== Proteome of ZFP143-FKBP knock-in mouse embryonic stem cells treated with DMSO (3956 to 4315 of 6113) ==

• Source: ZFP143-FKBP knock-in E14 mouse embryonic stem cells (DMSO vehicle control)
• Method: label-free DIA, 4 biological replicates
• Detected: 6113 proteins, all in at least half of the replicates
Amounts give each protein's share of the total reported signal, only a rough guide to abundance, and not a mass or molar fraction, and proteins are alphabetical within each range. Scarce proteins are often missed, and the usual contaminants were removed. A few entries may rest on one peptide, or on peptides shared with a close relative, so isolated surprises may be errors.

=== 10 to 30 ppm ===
Abcc4 [E9Q236]; Aga [Q64191]; Agfg2 [Q80WC7]; Alad [P10518]; Anapc4 [Q91W96]; Arih2 [Q9Z1K6]; Armt1 [A6H630]; Arnt [P53762]; Ascc1 [Q9D8Z1]; Ate1 [Q9Z2A5]; Atl3 [Q91YH5]; Atp2c1 [Q80XR2].
Atxn7l3b [Q3UD01]; Aurkaip1 [Q9DCJ7]; Bad [Q61337]; Bcl2l14 [Q9CPT0]; Becn1 [O88597]; Bin2 [D3Z6Q9]; Blvra [Q9CY64]; Brox [Q8K2Q7]; Ca2 [P00920]; Carhsp1 [Q9CR86]; Cask [O70589]; Ccdc167 [Q9D162].
Ccdc66 [Q6NS45]; Ccdc88c [Q6VGS5]; Cd9 [P40240]; Cdc16 [Q8R349]; Cdca7 [Q9D0M2]; Cenph [Q9QYM8]; Cep131 [Q62036]; Cep41 [Q99NF3]; Cep85 [Q8BMK0]; Chchd1 [Q9CQA6]; Cilk1 [Q9JKV2]; Cmtr1 [Q9DBC3].
Commd5 [Q8R395]; Coprs [Q9CQ13]; Creld1 [Q91XD7]; Crtap [Q9CYD3]; Cwc27 [Q3TKY6]; Cwf19l2 [Q8BG79]; Cybc1 [Q3TYS2]; Dcaf5 [Q80T85]; Dennd4c [A6H8H2]; Dera [Q91YP3]; Dlg3/Dlg1 [P70175]; Drg2 [Q9QXB9].
Eef1a2 [P62631]; Egln1 [Q91YE3]; Ehmt2 [Q9Z148]; Elp5 [Q99L85]; Eppk1/Plec [Q8R0W0]; Esyt2 [Q3TZZ7]; Etv5 [Q9CXC9]; Etv6 [P97360]; Exoc1 [Q8R3S6]; Fam193a [Q8CGI1]; Fcho2 [Q3UQN2]; Fhip2a [Q8CDM8].
Fkbp6 [Q91XW8]; Gapdhs [Q64467]; Gmppa [Q922H4]; Gorab [Q8BRM2]; Gpc4 [P51655]; Grn [P28798]; Heatr5b [Q8C547]; Hectd3 [Q3U487]; Hira [Q61666]; Hp1bp3 [Q3TEA8]; Hpcal1 [P62748]; Iah1 [Q9DB29].
Igfbp2 [P47877]; Ints9 [Q8K114]; Iqcb1 [Q8BP00]; Irx5 [Q9JKQ4]; Jade3 [Q6IE82]; Jak3 [Q62137]; Jakmip3 [Q5DTN8]; Jmjd1c [Q69ZK6]; Kansl3 [A2RSY1]; Kbtbd11 [Q8BNW9]; Kdm6b [Q5NCY0]; Khdc4 [Q3TCX3].
Klc1 [O88447]; Lama1 [P19137]; Lamtor1 [Q9CQ22]; Ldlrap1 [Q8C142]; Lpcat1 [Q3TFD2]; Map3k7 [Q62073]; Map4k1 [P70218]; Mcts2 [Q9CQ21]; Mea1 [Q64327]; Med1 [Q925J9]; Med6 [Q921D4]; Mllt10 [O54826].
Mmtag2 [Q99LX5]; Mpi [Q924M7]; Mrpl37 [Q921S7]; Msra [Q9D6Y7]; Mtres1 [Q9CQF4]; Mycbp2 [Q7TPH6]; Myo9a [Q8C170]; Natd1 [Q9DBW3]; Nav1 [Q8CH77]; Ndufaf2 [Q59J78]; Nepro [Q8R2U2]; Notch2 [O35516].
Nt5c3b [Q3UFY7]; Ntpcr [Q9CQA9]; Otud7b [B2RUR8]; Padi2 [Q08642]; Pex16 [Q91XC9]; Phf10 [Q9D8M7]; Pik3c3 [Q6PF93]; Pimreg [Q8BFY7]; Plbd2 [Q3TCN2]; Plcg1 [Q62077]; Plod2 [Q9R0B9]; Pole [Q9WVF7].
Polr3b [P59470]; Ppp4r3b [Q922R5]; Prkaca [P05132]; Psmg2 [Q9EST4]; Ptpn1 [P35821]; Uncharacterized protein C3orf38 homolog (Q3TTL0); Qrsl1 [Q9CZN8]; Rabgap1 [A2AWA9]; Rad51c [Q924H5]; Rdh11 [Q9QYF1]; Rell1 [Q8K2J7]; Ripk1 [Q60855].
Rnf126 [Q91YL2]; Rnf220 [Q6PDX6]; RO60 [O08848]; Rufy3 [Q9D394]; Scd1 [P13516]; Scrn2 [Q8VCA8]; Sdf4 [Q61112]; Selenof [Q9ERR7]; Sft2d3 [Q9CSV6]; Sh3d19 [Q91X43]; Sipa1l2 [Q80TE4]; Slc27a1 [Q60714].
Slc27a4 [Q91VE0]; Slmap [Q3URD3]; Smap2 [Q7TN29]; Smarcc2 [Q6PDG5]; Smg5 [Q6ZPY2]; Snrnp35 [Q9D384]; Snx9 [Q91VH2]; Sp1 [O89090]; Spcs3 [Q6ZWQ7]; Sptb/Sptbn1 [P15508]; Ss18 [Q62280]; Stn1 [Q8K2X3].
Stx6 [Q9JKK1]; Taf6l [Q8R2K4]; Tceal8 [Q9CZY2]; Tcf3 [P15806]; Tcl1a [P56280]; Tdrd3 [Q91W18]; Tfdp1 [Q08639]; Thoc6 [Q5U4D9]; Tmco1 [Q921L3]; Tnrc6b [Q8BKI2]; Tomm7 [Q9D173]; Top3a/Top3b [O70157].
Triap1 [Q9D8Z2]; Ubxn4 [Q8VCH8]; Uqcc4 [Q6RUT7]; Vps36 [Q91XD6]; Vps72 [Q62481]; Wac [Q924H7]; Washc4 [Q3UMB9]; Wwc2 [Q6NXJ0]; Yif1b [Q9CX30]; Zc3h10 [Q8R205]; Znf148 [Q61624]; Znf516 [Q7TSH3].
Znf532 [Q6NXK2]; Znf609 [Q8BZ47].

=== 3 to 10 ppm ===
Aar2 [Q9D2V5]; Aars2 [Q14CH7]; Abcb10 [Q9JI39]; Adar [Q99MU3]; Aebp2 [Q9Z248]; Aff1 [O88573]; Aldob [Q91Y97]; Ankfy1 [Q810B6]; Ankrd13a [Q80UP5]; Ap3b2 [Q9JME5]; Arfgap3 [Q9D8S3]; Arl2bp [Q9D385]; Ascc3 [E9PZJ8]; Atp23 [Q9CWQ3]; Babam2 [Q8K3W0]; Bnip1 [Q6QD59].
Borcs7 [Q9CRC6]; Cadm4 [Q8R464]; Caskin2/Lsm7 [Q8VHK1]; Cbfa2t2 [O70374]; Ccdc117 [Q6PB51]; Ccp110 [Q7TSH4]; Cfap410 [Q8C6G1]; Chd7/Chd8 [A2AJK6]; Chka [O54804]; Chmp7 [Q8R1T1]; Commd1 [Q8K4M5]; Commd10 [Q8JZY2]; Cox7a1 [P56392]; Crot [Q9DC50]; Cttnbp2nl [Q99LJ0]; Cuedc2 [Q9CXX9].
Dmxl1 [Q6PNC0]; Dtd2 [Q8BHA3]; Eci2 [Q9WUR2]; Eid2 [Q6X7S9]; Emc4 [Q9CZX9]; Eps8 [Q08509]; Ergic1 [Q9DC16]; Erlin1 [Q91X78]; Exoc7 [O35250]; Fads2 [Q9Z0R9]; Fbxo15 [Q9QZN0]; FRRS1 [Q8K385]; Gaa [P70699]; Gabarapl2 [P60521]; Ggct [Q9D7X8]; Gmeb1 [Q9JL60].
Gmnn [O88513]; Gopc [Q8BH60]; Gorasp1 [Q91X51]; Gphn [Q8BUV3]; Grtp1 [Q9D3N8]; Gsto1 [O09131]; Gtf2h2 [Q9JIB4]; Gtf3c4 [Q8BMQ2]; Gtpbp10 [Q8K013]; Guk1 [Q64520]; Hacd3 [Q8K2C9]; Hars2 [Q99KK9]; Hemk2 [Q6SKR2]; Hsd17b11 [Q9EQ06]; Ing4 [Q8C0D7]; Irf9 [Q61179].
Isoc2a [P85094]; Kansl1 [Q80TG1]; Kif18b/Kif18a [Q6PFD6]; Kirrel1 [Q80W68]; Lancl2 [Q9JJK2]; Lmtk2 [Q3TYD6]; Lnpep [Q8C129]; Lrrc57 [Q9D1G5]; Maea [Q4VC33]; Mageh1 [Q9NWG9]; Mbip [Q99LQ1]; Mcee [Q9D1I5]; Mdk [P12025]; Med27 [Q9DB40]; Mettl14 [Q3UIK4]; Mettl3 [Q8C3P7].
Mfge8 [P21956]; Mindy1 [Q76LS9]; Mitd1 [Q8VDV8]; Mmgt1 [Q8K273]; Mrpl30 [Q9D7N6]; Mrpl49 [Q9CQ40]; Mtfr1l [Q9CWE0]; Mutyh [Q99P21]; Myo6 [Q64331]; N4bp2l2 [Q8JZS6]; Nadk [P58058]; Nelfb [Q8C4Y3]; Nit1 [Q8VDK1]; Otud5 [Q3U2S4]; Pank4 [Q80YV4]; Paox [Q8C0L6].
Parvb [Q9ES46]; Pde6d [O55057]; Peg3 [Q3URU2]; Phf12 [Q5SPL2]; Phf14 [Q9D4H9]; Phyh [O35386]; Pim2 [Q62070]; Pipox [Q9D826]; Pkd2 [O35245]; Pla2g6 [P97819]; Plekhg5 [Q66T02]; Pms2 [P54279]; Polr1h [Q791N7]; Ppfia2 [Q8BSS9]; Ppp1r1a [Q9ERT9]; Ppp1r9b [Q6R891].
Ppt1 [O88531]; Prkcd [P28867]; Prr12 [E9PYL2]; Psmg4 [P0C7N9]; Ptcd1 [Q8C2E4]; Pxn [Q8VI36]; Uncharacterized protein FLJ45252 homolog (Q6PIU9); R3hcc1 [Q8BSI6]; Rab3gap2 [Q8BMG7]; Rab5b [P61021]; Rabepk [Q8VCH5]; Rad54l2 [Q99NG0]; Rap1gds1 [E9Q912]; Rbm12b2/Rbm12b1 [Q66JV4]; Rbms1 [Q91W59]; Rcan1 [Q9JHG6].
Rela [Q04207]; Rheb [Q921J2]; Ripk3 [Q9QZL0]; Rlim [Q9WTV7]; Rnaset2a/Rnaset2b [C0HKG5]; Rps6kb2 [Q9Z1M4]; Rsrc1 [Q9DBU6]; Serpinb6 [Q60854]; Sh3pxd2a [O89032]; Slc15a1 [Q9JIP7]; Slc16a1 [P53986]; Slc20a1 [Q61609]; Smad2 [Q62432]; Smug1 [Q6P5C5]; Snapc1 [Q8K0S9]; Snupn [Q80W37].
Sorl1 [O88307]; Spindoc [Q05AH6]; Ssr1 [Q9CY50]; Stxbp3 [Q60770]; Taok1 [Q5F2E8]; Tbc1d10a [P58802]; Tbce [Q8CIV8]; Tefm [Q5SSK3]; Tes [P47226]; Tfcp2l1 [Q3UNW5]; Timm10b [Q9WV96]; Tmco6 [Q8BQX5]; Tmtc3 [Q8BRH0]; Topors [Q80Z37]; Tor1b [Q9ER41]; Tpmt [O55060].
Trappc5 [Q9CQA1]; Trim2 [Q9ESN6]; Trmt10a [Q8C1Z8]; Txn2 [P97493]; Txnip [Q8BG60]; Ube2t [Q9CQ37]; Uhrf2/Uhrf1 [Q7TMI3]; Unk [Q8BL48]; Utp14b [Q6EJB6]; Vps33a [Q9D2N9]; Vps33b [P59016]; Vps37b [Q8R0J7]; Vps50 [Q8CI71]; Wasf1 [Q8R5H6]; Wipf2 [Q6PEV3]; Xkr5 [Q5GH66].
Znf511 [Q6P0X2]; Zscan4f/Zscan4c [Q3URS2].